TG 18:0_36:3

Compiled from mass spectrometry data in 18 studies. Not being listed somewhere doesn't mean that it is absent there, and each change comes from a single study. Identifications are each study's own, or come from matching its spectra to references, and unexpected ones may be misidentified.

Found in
blood plasma (Homo sapiens)	4 studies
liver (Mus musculus)	2 studies
blood serum (Bos taurus)	1 study
blood serum (Homo sapiens)	1 study
umbilical cord blood plasma (Homo sapiens)	1 study
MCF-7 cells (Homo sapiens)	1 study
T-47D cells (Homo sapiens)	1 study
feces (Homo sapiens)	1 study
A549 cells (Homo sapiens)	1 study
T3M4 cells (Homo sapiens)	1 study
bone marrow-derived macrophages (Mus musculus)	1 study
liver tumor (Mus musculus)	1 study
blood plasma (Mus musculus)	1 study
mPDAC1 cells (Mus musculus)	1 study
pancreatic cancer cells (Mus musculus)	1 study
liver (Rattus norvegicus)	1 study

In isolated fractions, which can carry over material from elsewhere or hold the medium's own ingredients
SH-SY5Y cells, endolysosomes (Homo sapiens)	1 study

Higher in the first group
long-chain triglyceride ketogenic diet vs control diet [plasma of mice bearing A375 human melanoma xenografts]: 5.2x (n=11)
LCT-MCT ketogenic diet vs control diet [plasma of mice bearing A375 human melanoma xenografts]: 5.4x (n=10)
long-chain triglyceride ketogenic diet vs control diet [plasma of mice bearing WM3000 human melanoma xenografts]: 5.3x (n=12)
LCT-MCT ketogenic diet vs control diet [plasma of mice bearing WM3000 human melanoma xenografts]: 5.6x (n=12); this study has 4 more such comparisons
acetylated LDL preload vs untreated [bone marrow-derived macrophages from male C57BL/6J mice]: 43x (n=4)
TLR3 ligand (48 h) vs untreated [bone marrow-derived macrophages from male C57BL/6J mice]: 23x (n=4)
TLR4 ligand (48 h) vs untreated [bone marrow-derived macrophages from male C57BL/6J mice]: 39x (n=4)
TLR3 ligand (48 h) vs no ligand, both preloaded with acetylated LDL [bone marrow-derived macrophages from male C57BL/6J mice]: 3.2x (n=4); this study has 2 more such comparisons
TLR3 ligand (24 h) vs untreated [bone marrow-derived macrophages differentiated in culture from C57BL/6J mice]: 4.4x (n=4)
TLR4 ligand (24 h) vs untreated [bone marrow-derived macrophages differentiated in culture from C57BL/6J mice]: 3.5x (n=4)
TLR3 ligand (48 h) vs untreated [bone marrow-derived macrophages differentiated in culture from C57BL/6J mice]: 19x (n=4)
TLR4 ligand (48 h) vs untreated [bone marrow-derived macrophages differentiated in culture from C57BL/6J mice]: 11x (n=4)
TLR7 ligand (48 h) vs untreated [bone marrow-derived macrophages differentiated in culture from C57BL/6J mice]: 2.3x (n=4)
TLR2 ligand (48 h) vs untreated, wild type [bone marrow-derived macrophages from C57BL/6J mice]: 1.6x (n=4)
TLR3 ligand (48 h) vs untreated, wild type [bone marrow-derived macrophages from C57BL/6J mice]: 14x (n=3)
TLR4 ligand (48 h) vs untreated, wild type [bone marrow-derived macrophages from C57BL/6J mice]: 14x (n=4)
TLR4 ligand (48 h) vs untreated, TRIF knockout [bone marrow-derived macrophages from C57BL/6J mice]: 3.3x (n=3)
TLR3 ligand (48 h) vs untreated [bone marrow-derived macrophages from C57BL/6J mice]: 29x (n=4)
TLR4 ligand (48 h) vs untreated [bone marrow-derived macrophages from C57BL/6J mice]: 13x (n=4)
TLR7 ligand (48 h) vs untreated [bone marrow-derived macrophages from C57BL/6J mice]: 5.5x (n=4)
TLR9 ligand (48 h) vs untreated [bone marrow-derived macrophages from C57BL/6J mice]: 2.1x (n=4)
TLR4 ligand (48 h) vs untreated, in MyD88 knockout [bone marrow-derived macrophages from C57BL/6J mice]: 2.2x (n=4)
interferon-gamma vs untreated [bone marrow-derived macrophages from C57BL/6J mice, wild-type]: 1.9x (n=4)
TLR3 ligand vs untreated [bone marrow-derived macrophages from C57BL/6J mice, wild-type]: 12x (n=4)
TLR4 ligand vs untreated [bone marrow-derived macrophages from C57BL/6J mice, wild-type]: 3.9x (n=4)
TLR4 ligand plus interferon-gamma vs untreated [bone marrow-derived macrophages from C57BL/6J mice, wild-type]: 16x (n=4)
TLR4 ligand plus interferon-gamma vs untreated, in IFNAR knockout cells [bone marrow-derived macrophages from C57BL/6J mice, IFNAR knockout]: 9.2x (n=4)
high fat diet vs control diet, both PBS injected [liver of adult male C57BL/6N mice]: 7.2x (n=4)
giredestrant (2 days) vs DMSO [human MCF-7 breast cancer cells]: 1.5x (n=4)
giredestrant (7 days) vs DMSO [human MCF-7 breast cancer cells]: 3.2x (n=4)
giredestrant (14 days) vs DMSO [human MCF-7 breast cancer cells]: 1.6x (n=4)
giredestrant (1 nM, 7 days) vs DMSO [human MCF-7 breast cancer cells]: 3.3x (n=4)
palbociclib (200 nM, 7 days) vs DMSO [human MCF-7 breast cancer cells]: 2.9x (n=4)
giredestrant plus palbociclib (7 days) vs DMSO [human MCF-7 breast cancer cells]: 12x (n=4)
tung oil-BSA vs fatty acid-free BSA, cells in TIFM [mouse mPDAC1 pancreatic cancer cells cultured in TIFM (tumor interstitial fluid medium)]: 1.5x (n=3)
giredestrant plus palbociclib (7 days) vs DMSO [human T-47D breast cancer cells]: 1.6x (n=4)

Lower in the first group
lipid-depleted vs lipid-replete serum, in TIFM [KrasG12D; Trp53-null mouse pancreatic ductal adenocarcinoma cells (mPDAC1) cultured in TIFM]: 2.2x (n=3)